## Arabidopsis thaliana PPA2 (Soluble inorganic pyrophosphatase 2) [P21216]

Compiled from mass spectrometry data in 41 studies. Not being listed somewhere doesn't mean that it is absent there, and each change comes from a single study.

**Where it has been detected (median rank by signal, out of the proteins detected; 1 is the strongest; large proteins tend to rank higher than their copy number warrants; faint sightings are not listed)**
mature pollen — #460 of 3700 (1 study)
leaf — #930 of 2800 (9 studies, middle half 820 to 1300)
shoot — #1300 of 4400 (3 studies, 1300 to 2200)
whole plant — #1400 of 4800 (4 studies, 1100 to 1900)
cultured cells — #1300 of 3500 (3 studies, 1100 to 1500)
seedling — #1600 of 4900 (12 studies, middle half 1200 to 2400)
rosette — #1600 of 3800 (3 studies, 1300 to 1700)
leaf epidermis — #1600 of 3700 (1 study)
leaf epidermis (Arabidopsis thaliana with Fusarium graminearum) — #1700 of 3600 (1 study)
cell suspension culture — #2000 of 4800 (1 study)
seed — #3100 of 7800 (1 study)
root — #3100 of 4800 (5 studies, 630 to 4100)

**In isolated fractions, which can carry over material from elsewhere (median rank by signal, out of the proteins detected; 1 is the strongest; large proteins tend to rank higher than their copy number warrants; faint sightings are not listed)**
cell suspension culture, soluble fraction — #950 of 6000 (1 study)

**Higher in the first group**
lhy cca1 mutant vs wild type, both at 0 min twilight [rosettes of Arabidopsis thaliana Col-0 plants grown in 12 h light/12 h dark]: 1.8x (n=3)
lhy cca1 mutant vs wild type, both at 60 min twilight [rosettes of Arabidopsis thaliana Col-0 plants grown in 12 h light/12 h dark]: 1.6x (n=4)
48 h white light vs 0 h (etiolated) [whole seedlings of Arabidopsis thaliana Col-0 grown 3 days in the dark]: 1.6x (n=3)
72 h white light vs 0 h (etiolated) [whole seedlings of Arabidopsis thaliana Col-0 grown 3 days in the dark]: 1.8x (n=3)
96 h white light vs 0 h (etiolated) [whole seedlings of Arabidopsis thaliana Col-0 grown 3 days in the dark]: 1.8x (n=3)
nitrogen starvation vs control with nitrogen [Arabidopsis thaliana Col-0 plants]: 3x (n=4)
nitrogen starvation vs control with nitrogen, in atg5 knockout [Arabidopsis thaliana plants]: 2.8x (n=4)
nitrogen starvation vs control with nitrogen, in atg7 knockout [Arabidopsis thaliana plants]: 2.5x (n=4)
nitrogen starvation vs control with nitrogen, in atg8 nine-gene mutant [Arabidopsis thaliana plants]: 2.5x (n=4)